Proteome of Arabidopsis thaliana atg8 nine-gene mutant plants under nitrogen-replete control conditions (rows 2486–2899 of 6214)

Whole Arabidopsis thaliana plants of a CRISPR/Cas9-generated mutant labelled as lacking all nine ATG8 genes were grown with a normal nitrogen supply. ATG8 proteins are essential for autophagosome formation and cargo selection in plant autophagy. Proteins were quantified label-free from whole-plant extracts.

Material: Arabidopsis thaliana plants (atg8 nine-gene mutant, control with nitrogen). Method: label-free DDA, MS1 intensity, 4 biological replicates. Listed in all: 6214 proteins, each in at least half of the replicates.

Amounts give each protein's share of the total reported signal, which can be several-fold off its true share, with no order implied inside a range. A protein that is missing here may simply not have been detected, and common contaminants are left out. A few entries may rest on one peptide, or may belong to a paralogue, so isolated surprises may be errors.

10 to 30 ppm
symbol	name
AAP19-1	AP-1 complex subunit sigma-1
ABCB28	ABC transporter B family member 28
ABCC14	ABC transporter C family member 14
ADF4	Actin-depolymerizing factor 4
AGO4	Protein argonaute 4
AIG2C	Protein AIG2 C
AKR4C11	Aldo-keto reductase family 4 member C11
ALAAT2	Alanine aminotransferase 2, mitochondrial
ALY3	THO complex subunit 4C
ANN3	Annexin D3
AP2M	AP-2 complex subunit mu
APA2	Aspartic proteinase A2
APK1	Adenylyl-sulfate kinase 1, chloroplastic
APUM5	Pumilio homolog 5
ARF3	ADP-ribosylation factor 3
ARGAH1	Arginase 1, mitochondrial
ARI7	Probable E3 ubiquitin-protein ligase ARI7
ARL8B	ADP-ribosylation factor-like protein 8b
ASPG1	Protein ASPARTIC PROTEASE IN GUARD CELL 1
At1g01170	(thale cress) hypothetical protein
At1g05320	Uncharacterized protein At1g05320
At1g06840	Probable LRR receptor-like serine/threonine-protein kinase At1g06840
At1g07440	Tropinone reductase homolog At1g07440
At1g09490	NAD-dependent epimerase/dehydratase domain-containing protein
At1g09870	Multiple inositol polyphosphate phosphatase 1
At1g12010	1-aminocyclopropane-1-carboxylate oxidase 3
At1g14710	(thale cress) hypothetical protein
At1g16210	Coiled-coil domain-containing protein
AT1G20225.1	
At1g21065	Uncharacterized protein At1g21065
At1g23750	F5O8.30 protein
At1g27330	(thale cress) hypothetical protein
At1g29040	50S ribosomal protein L34
At1g30470	SIT4 phosphatase-associated family protein
At1g35420	Carboxymethylenebutenolidase homolog
At1g36280	Adenylosuccinate lyase
At1g43690	Uncharacterized protein At1g43690
At1g44770	At1g44770
At1g45015	MD-2-related lipid recognition domain-containing protein
At1g50570	At1g50570
At1g51160	Trafficking protein particle complex subunit
At1g51730	Ubiquitin-conjugating enzyme family protein
At1g58270	Expressed protein
At1g63290	Ribulose-phosphate 3-epimerase
At1g63610	unknown protein
At1g66130	NAD(P)-binding Rossmann-fold superfamily protein
AT1G66410.1	calmodulin 4, CALMODULIN 4
At1g67360	REF/SRPP-like protein At1g67360
At1g68300	(thale cress) hypothetical protein
At1g70820	phosphoglucomutase (alpha-D-glucose-1,6-bisphosphate-dependent)
At1g72470	exocyst subunit exo70 family protein D1
At1g77330	1-aminocyclopropane-1-carboxylate oxidase 5
At1g80500	Trafficking protein particle complex subunit 2
At2g01190	PIGMENT DEFECTIVE 331
At2g01410	NHL domain-containing protein
At2g01600	Putative clathrin assembly protein At2g01600
At2g04690	Pyridoxamine 5'-phosphate oxidase family protein
At2g18630	UPF0496 protein At2g18630
AT2G18740.1	PORCUPINE, Sm protein E1
At2g20280	Zinc finger CCCH domain-containing protein 21
At2g21440	Expressed protein
At2g22230	3-hydroxyacyl-[acyl-carrier-protein] dehydratase
At2g23120	Expressed protein
At2g23540	GDSL esterase/lipase At2g23540
At2g25830	Probable transcriptional regulatory protein At2g25830
At2g33840	Tyrosine--tRNA ligase 1, cytoplasmic
At2g35450	Uncharacterized protein At2g35450
At2g38710	Uncharacterized protein At2g38710
At2g39670	Radical SAM superfamily protein
At2g41380	(thale cress) hypothetical protein
At2g44760	Dihydroorotate dehydrogenase (DUF3598)
At2g45330	embryo defective 1067, 2' tRNA phosphotransferase
AT2G46890	Oxidoreductase
At3g01590	glucose-6-phosphate 1-epimerase
At3g01980	NAD(P)-binding Rossmann-fold superfamily protein
At3g03100	Probable NADH dehydrogenase [ubiquinone] 1 alpha subcomplex subunit 12
At3g04780	PITH domain-containing protein At3g04780
At3g05600	Epoxide hydrolase 1
At3g07300	Translation initiation factor eIF2B subunit beta
At3g09350	Fes1A
At3g11780	MD-2-related lipid recognition domain-containing protein / ML domain-containing protein
At3g13800	At3g13800
At3g14920	Peptide N-acetyl-beta-D-glucosaminyl asparaginase amidase A N-terminal domain-containing protein
At3g15090	AT3g15090/K15M2_24
At3g16190	Probable inactive nicotinamidase At3g16190
At3g17900	TRAPP-interacting plant protein
At3g18390	embryo defective 1865
At3g18580	Mitochondrial single-stranded binding protein 2
At3g21360	Clavaminate synthase-like protein At3g21360
AT3G23640.3	heteroglycan glucosidase 1
At3g25545	AT3g25550/MWL2_17
At3g27570	AT3g27570/MMJ24_12
At3g47070	Uncharacterized protein At3g47070
At3g47560	Alpha/beta-Hydrolases superfamily protein
AT3G49800.1	
AT3G52230.1	
At3g55240	Uncharacterized protein At3g55240
At3g58600	Adaptin ear-binding coat-associated protein 1 NECAP-1
At3g62110	Polygalacturonase Clade F 10
At4g00560	NAD(P)-binding Rossmann-fold superfamily protein
At4g01037	Protein WHAT'S THIS FACTOR 1 homolog, chloroplastic
At4g01700	Glycoside hydrolase family 19 catalytic domain-containing protein
At4g01897	At4g01897
At4g02530	Thylakoid lumenal 16.5 kDa protein, chloroplastic
At4g03470	Ankyrin repeat family protein
At4g10050	protein phosphatase methylesterase
At4g10100	Molybdopterin synthase sulfur carrier subunit
At4g11175	Translation initiation factor IF-1, chloroplastic
At4g12130	Putative transferase At4g12130, mitochondrial
At4g14930	(thale cress) hypothetical protein
At4g15545	Uncharacterized protein At4g15545
At4g15610	CASP-like protein 1D1
AT4G16060.1	
At4g16800	Probable enoyl-CoA hydratase 2, mitochondrial
At4g17260	L-lactate dehydrogenase
At4g17270	Putative MO25-like protein At4g17270
At4g23730	glucose-6-phosphate 1-epimerase
At4g24340	At4g24340
At4g29270	Acid phosphatase
At4g29700	Uncharacterized protein
At4g30220	Probable small nuclear ribonucleoprotein F
At4g30620	Nucleoid-associated protein At4g30620, chloroplastic
At4g31790	Probable diphthine methyl ester synthase
At4g32050	Neurochondrin family protein
At4g32940	Vacuolar-processing enzyme gamma-isozyme
At4g36140	Disease resistance protein RRS1
At4g36390	CDK5RAP1-like protein
AT4G39040.1	CRM family member subfamily 4
At4g39820	Uncharacterized protein At4g39820
At5g01750	Protein LURP-one-related 15
At5g02280	Trafficking protein particle complex subunit
AT5G05480.1	
AT5G06260.1	oxidation resistance 3
At5g07030	Peptidase A1 domain-containing protein
At5g07830	Heparanase-like protein 1
At5g08100	Isoaspartyl peptidase/L-asparaginase 1
At5g08180	H/ACA ribonucleoprotein complex subunit 2-like protein
At5g10460	At5g10460
At5g11340	N-terminal acetyltransferase 50
At5g11420	BIIDXI-like protein At5g11420
At5g11580	Regulator of chromosome condensation (RCC1) family protein
AT5G11720.1	alpha-glucosidase
At5g11900	Translation machinery-associated protein 22
At5g12950	Proline-tRNA ligase (DUF1680)
At5g13360	Auxin-responsive GH3 family protein
At5g14790	TOG domain-containing protein
At5g15810	tRNA (guanine(26)-N(2))-dimethyltransferase 1
AT5G16280.1	
At5g18420	CCR4-NOT transcription complex subunit 11
At5g19150	ATP-dependent (S)-NAD(P)H-hydrate dehydratase
At5g19680	Protein phosphatase 1 regulatory inhibitor subunit PPP1R7 homolog
At5g23250	Succinate--CoA ligase [ADP-forming] subunit alpha-2, mitochondrial
At5g25070	Neurofilament light protein
At5g25770	Alpha/beta-Hydrolases superfamily protein
At5g25940	Nodulin-like protein
At5g42250	Alcohol dehydrogenase-like 7
AT5G44020.1	
At5g44730	(thale cress) hypothetical protein
At5g46420	Uncharacterized protein At5g46420
At5g48220	indole-3-glycerol-phosphate synthase
At5g52190	At5g52190
At5g53330	(thale cress) hypothetical protein
At5g56140	KH domain-containing protein At5g56140
At5g58030	Trafficking protein particle complex subunit
AT5G62720.1	
At5g65950	Response to Oligogalacturonide-2
At5g66470	GTPase ERA-like, chloroplastic
ATG3	Autophagy-related protein 3
ATG7	Ubiquitin-like modifier-activating enzyme atg7
ATR1	NADPH--cytochrome P450 reductase 1
BAM2	Beta-amylase 2, chloroplastic
BCHC2	BEACH domain-containing protein C2
BGAL4	Beta-galactosidase 4
BGAL6	Beta-galactosidase 6
BIA1	BAHD acyltransferase BIA1
BIG2	Brefeldin A-inhibited guanine nucleotide-exchange protein 2
BOLA4	Protein BOLA4, chloroplastic/mitochondrial
BPG2	GTP-binding protein BRASSINAZOLE INSENSITIVE PALE GREEN 2, chloroplastic
BRN1	RNA-binding protein BRN1
BXL7	Probable beta-D-xylosidase 7
CAR10	Protein C2-DOMAIN ABA-RELATED 10
CARK1	Receptor-like cytoplasmic kinase 1
CBSX2	CBS domain-containing protein CBSX2, chloroplastic
CEQORH	Chloroplast envelope quinone oxidoreductase homolog
CFIS2	Pre-mRNA cleavage factor Im 25 kDa subunit 2
CGR2	Probable pectin methylesterase CGR2
CHX6b	Cation/H(+) antiporter 6B
CIA1	Protein CIA1
CINV2	Alkaline/neutral invertase CINV2
CIP1	COP1-interactive protein 1
CITRX	Thioredoxin-like protein CITRX, chloroplastic
CKA4	Casein kinase II subunit alpha-4, chloroplastic
CLC-B	Chloride channel protein CLC-b
CLPD	Chaperone protein ClpD, chloroplastic
CM1	Chorismate mutase 1, chloroplastic
COI1	Coronatine-insensitive protein 1
CP12-1	Calvin cycle protein CP12-1, chloroplastic
CS26	S-sulfo-L-cysteine synthase (O-acetyl-L-serine-dependent), chloroplastic
CSN8	COP9 signalosome complex subunit 8
CUL3A	Cullin-3A
CUL4	Cullin-4
CYC1-2	Cytochrome c1 2, heme protein, mitochondrial
CYP51G1	Sterol 14-demethylase
CYP71A16	Cytochrome P450 71A16
CYP71B26	Cytochrome P450 71B26
CYP71B6	Cytochrome P450 71B6
CYP71B7	Cytochrome P450 71B7
CYP84A1	Cytochrome P450 84A1
DAPB2	4-hydroxy-tetrahydrodipicolinate reductase 2, chloroplastic
DCI1	Delta(3,5)-Delta(2,4)-dienoyl-CoA isomerase, peroxisomal
DCP5	Protein decapping 5
DEGP1	Protease Do-like 1, chloroplastic
DEK4	DEK domain-containing chromatin-associated protein 4
DHNAT1	1,4-dihydroxy-2-naphthoyl-CoA thioesterase 1
DHS	Deoxyhypusine synthase
DIT2-1	Dicarboxylate transporter 2.1, chloroplastic
DRG1	Developmentally-regulated G-protein 1
DRP1E	Phragmoplastin DRP1E
DRP3B	Dynamin-related protein 3B
ECA4	Calcium-transporting ATPase 4, endoplasmic reticulum-type
EDS1	Protein EDS1
EIF(ISO)4G2	Eukaryotic translation initiation factor isoform 4G-2
EIF4B3	Eukaryotic translation initiation factor 4B3
ELP2	Elongator complex protein 2
EMB1187	Probable ethanolamine kinase
EMB2731	ER membrane protein complex subunit 8/9 homolog
EMB514	Protein EMBRYO DEFECTIVE 514
ENODL13	Early nodulin-like protein 13
ERDJ2A	DnaJ protein ERDJ2A
ETFB	Electron transfer flavoprotein subunit beta, mitochondrial
EXA1	Protein ESSENTIAL FOR POTEXVIRUS ACCUMULATION 1
FIB1	rRNA 2'-O-methyltransferase fibrillarin 1
FMOGS-OX4	Flavin-containing monooxygenase FMO GS-OX4
FMOGS-OX5	Flavin-containing monooxygenase FMO GS-OX5
FUC95A	Alpha-L-fucosidase 2
FYPP1	Phytochrome-associated serine/threonine-protein phosphatase 1
G6PD1	Glucose-6-phosphate 1-dehydrogenase 1, chloroplastic
GAT1	Thioredoxin M3, chloroplastic
GB1	Guanine nucleotide-binding protein subunit beta
GGCT2;3	Gamma-glutamylcyclotransferase 2-3
GGR	Heterodimeric geranylgeranyl pyrophosphate synthase small subunit, chloroplastic
GGT3	Glutathione hydrolase 3
GLL22	GDSL esterase/lipase 22
GLO4	Peroxisomal (S)-2-hydroxyacid oxidase GLO4
GLP2A	Germin-like protein subfamily 1 member 18
GLUTRBP	Glutamyl-tRNA reductase-binding protein, chloroplastic
GLX2-4	Probable hydroxyacylglutathione hydrolase 2, chloroplastic
GPAT4	Glycerol-3-phosphate 2-O-acyltransferase 4
GSNAP	Gamma-soluble NSF attachment protein
GULLO2	L-gulonolactone oxidase 2
GUN4	Tetrapyrrole-binding protein, chloroplastic
HDT4	Histone deacetylase HDT4
HISN7	Bifunctional phosphatase IMPL2, chloroplastic
HNL	Alpha-hydroxynitrile lyase
HOZ	Non-canonical heme oxygenase HOZ, chloroplastic
HSP90-4	Heat shock protein 90-4
HST	Shikimate O-hydroxycinnamoyltransferase
IBR3	Probable acyl-CoA dehydrogenase IBR3
ICDH	Peroxisomal isocitrate dehydrogenase [NADP]
IJ	Protein Iojap, chloroplastic
ILR1	IAA-amino acid hydrolase ILR1
IPS1	Inositol-3-phosphate synthase isozyme 1
ISA3	Isoamylase 3, chloroplastic
ISPD	2-C-methyl-D-erythritol 4-phosphate cytidylyltransferase, chloroplastic
ISPE	4-diphosphocytidyl-2-C-methyl-D-erythritol kinase, chloroplastic
ISU1	Iron-sulfur cluster assembly protein 1
JAL10	Jacalin-related lectin 10
KAT5	3-ketoacyl-CoA thiolase 5, peroxisomal
KIN10	SNF1-related protein kinase catalytic subunit alpha KIN10
LIG4	DNA ligase 4
LSF1	Phosphoglucan phosphatase LSF1, chloroplastic
LSM7	Sm-like protein LSM7
LSMT-L	[Fructose-bisphosphate aldolase]-lysine N-methyltransferase, chloroplastic
LTPG6	Non-specific lipid transfer protein GPI-anchored 6
LYM1	LysM domain-containing GPI-anchored protein 1
LYM2	LysM domain-containing GPI-anchored protein 2
MAP65-1	65-kDa microtubule-associated protein 1
MBF1A	Multiprotein-bridging factor 1a
MDAR4	Monodehydroascorbate reductase 4, peroxisomal
MEFG1	Elongation factor G-1, mitochondrial
MENB	1,4-dihydroxy-2-naphthoyl-CoA synthase, peroxisomal
MIC10	MICOS complex subunit MIC10
MIND1	Septum site-determining protein minD homolog, chloroplastic
MO2	Monooxygenase 2
MOCS2	Molybdopterin synthase catalytic subunit
MORF2	Multiple organellar RNA editing factor 2, chloroplastic
MSI2	WD-40 repeat-containing protein MSI2
MSR1	Protein MANNAN SYNTHESIS-RELATED 1
NCA1	Protein NCA1
ND2	NADH-ubiquinone oxidoreductase chain 2
NFYC9	Nuclear transcription factor Y subunit C-9
NIFU2	NifU-like protein 2, chloroplastic
NIFU5	NifU-like protein 5, mitochondrial
NOF1	Protein NUCLEOLAR FACTOR 1
NRP1	Nodulin-related protein 1
NRPB3	DNA-directed RNA polymerases II, IV and V subunit 3
NRPB8B	DNA-directed RNA polymerases II, IV and V subunit 8B
NSN1	Guanine nucleotide-binding protein-like NSN1
NUDT1	Nudix hydrolase 1
NUDT16	Nudix hydrolase 16, mitochondrial
ORP3B	Oxysterol-binding protein-related protein 3B
OSM34	Osmotin-like protein OSM34
OST1B	Dolichyl-diphosphooligosaccharide--protein glycosyltransferase subunit 1B
OST3B	Probable dolichyl-diphosphooligosaccharide--protein glycosyltransferase subunit 3B
P4H5	Prolyl 4-hydroxylase 5
PAD4	Lipase-like PAD4
PAGR	Protein PECTIC ARABINOGALACTAN SYNTHESIS-RELATED
PAP1	Probable plastid-lipid-associated protein 1, chloroplastic
PBB2	Proteasome subunit beta type-7-B
PCMP-H28	Pentatricopeptide repeat-containing protein At4g21065
PDIL2-2	Protein disulfide-isomerase like 2-2
PDX12	Pyridoxal 5'-phosphate synthase-like subunit PDX1.2
PER44	Peroxidase 44
petB	Cytochrome b6
PEX7	Peroxisome biogenesis protein 7
PFD3	Prefoldin subunit 3
PFD4	Prefoldin subunit 4
PFK4	ATP-dependent 6-phosphofructokinase 4, chloroplastic
PHB1	Prohibitin-1, mitochondrial
PHYB	Phytochrome B
PIFI	Protein POST-ILLUMINATION CHLOROPHYLL FLUORESCENCE INCREASE, chloroplastic
PIP1-1	Aquaporin PIP1-1
PLC2	Phosphoinositide phospholipase C 2
PLDDELTA	Phospholipase D delta
PPC4-2	Probable protein phosphatase 2C 21
PPD4	PsbP domain-containing protein 4, chloroplastic
PPL1	PsbP-like protein 1, chloroplastic
PRA1F3	PRA1 family protein F3
PRFB1	Peptide chain release factor PrfB1, chloroplastic
PRMT14	Probable histone-arginine methyltransferase 1.4
PRORP3	Proteinaceous RNase P 3
PRXQ	Peroxiredoxin Q, chloroplastic
PSA3	Photosystem I assembly factor PSA3, chloroplastic
PSAE1	Photosystem I reaction center subunit IV A, chloroplastic
PSRP6	Large ribosomal subunit protein cL38
PTAC2	Pentatricopeptide repeat-containing protein At1g74850, chloroplastic
PTAC6	PLASTID TRANSCRIPTIONALLY ACTIVE protein 6, chloroplastic
PUX5	Plant UBX domain-containing protein 5
PUX8	Plant UBX domain-containing protein 8
PVA12	Vesicle-associated protein 1-2
QCR6-1	Cytochrome b-c1 complex subunit 6-1, mitochondrial
RABA1C	Ras-related protein RABA1c
RABA2A	Ras-related protein RABA2a
RABD2A	Ras-related protein RABD2a
RANGAP1	RAN GTPase-activating protein 1
RBG5	Glycine-rich RNA-binding protein 5, mitochondrial
RBP47A	Polyadenylate-binding protein RBP47A
RBP47B	Polyadenylate-binding protein RBP47B
RBP47C'	Polyadenylate-binding protein RBP47C'
RH14	DEAD-box ATP-dependent RNA helicase 14
RH39	DEAD-box ATP-dependent RNA helicase 39
RIBA2	Monofunctional riboflavin biosynthesis protein RIBA 2, chloroplastic
rpoB	DNA-directed RNA polymerase subunit beta
rpoC2	DNA-directed RNA polymerase subunit beta''
RPS15B	Small ribosomal subunit protein uS19z
RPS9C	Small ribosomal subunit protein uS4y
RZ1A	Glycine-rich RNA-binding protein RZ1A
SBE2.1	1,4-alpha-glucan-branching enzyme 2-1, chloroplastic/amyloplastic
SCPL20	Serine carboxypeptidase-like 20
SCPL34	Serine carboxypeptidase-like 34
SCPL42	Serine carboxypeptidase-like 42
SCPL8	Serine carboxypeptidase-like 8
SDH7B	Succinate dehydrogenase subunit 7B, mitochondrial
SEC5A	Exocyst complex component SEC5A
SEC8	Exocyst complex component SEC8
SGPP	Haloacid dehalogenase-like hydrolase domain-containing protein Sgpp
SPP3B	Probable sucrose-phosphatase 3b
SPPA	Serine protease SPPA, chloroplastic
SR34	Serine/arginine-rich-splicing factor SR34
SSL10	Protein STRICTOSIDINE SYNTHASE-LIKE 10
SSL8	Protein STRICTOSIDINE SYNTHASE-LIKE 8
STT3A	Dolichyl-diphosphooligosaccharide--protein glycosyltransferase subunit STT3A
STY46	Serine/threonine-protein kinase STY46
SYCO	Cysteine--tRNA ligase, chloroplastic/mitochondrial
TEB	Protein TEEBE
TFCA	Tubulin-folding cofactor A
TFCB	Tubulin-folding cofactor B
TH2	Bifunctional TH2 protein, mitochondrial
TIC22	Protein TIC 22, chloroplastic
TIC32	Short-chain dehydrogenase TIC 32, chloroplastic
TIC55	Protein TIC 55, chloroplastic
TIM8	Mitochondrial import inner membrane translocase subunit TIM8
TIP2-1	Aquaporin TIP2-1
TOC33	Translocase of chloroplast 33, chloroplastic
TOC34	Translocase of chloroplast 34, chloroplastic
TOM20-2	Mitochondrial import receptor subunit TOM20-2
TOM9-2	Mitochondrial import receptor subunit TOM9-2
TPK1	Thiamine pyrophosphokinase 1
TPLATE	Protein TPLATE
TPS5	Alpha,alpha-trehalose-phosphate synthase [UDP-forming] 5
TRZ2	tRNase Z TRZ2, chloroplastic
TTL	Uric acid degradation bifunctional protein TTL
TUBB8	Tubulin beta-8 chain
UBC27	Ubiquitin-conjugating enzyme E2 27
UBC7	Ubiquitin-conjugating enzyme E2 7
UCRY	Cytochrome b-c1 complex subunit 10, mitochondrial
UGT71B1	UDP-glycosyltransferase 71B1
UGT75B1	UDP-glycosyltransferase 75B1
UGT76C2	UDP-glycosyltransferase 76C2
UGT79B8	UDP-glycosyltransferase 79B8
UMK1	Probable UMP-CMP kinase 1
UPL1	E3 ubiquitin-protein ligase UPL1
UPL3	E3 ubiquitin-protein ligase UPL3
UREG	Urease accessory protein G
VIP3	WD repeat-containing protein VIP3
VPS35A	Vacuolar protein sorting-associated protein 35A
VPS35C	Vacuolar protein sorting-associated protein 35C
VPS51	Vacuolar protein sorting-associated protein 51 homolog
VPS9A	Vacuolar protein sorting-associated protein 9A
VSR1	Vacuolar-sorting receptor 1
VTI11	Vesicle transport v-SNARE 11
WHY1	Single-stranded DNA-binding protein WHY1, chloroplastic
YIP4B	Protein YIP4b
YLMG1-1	YlmG homolog protein 1-1, chloroplastic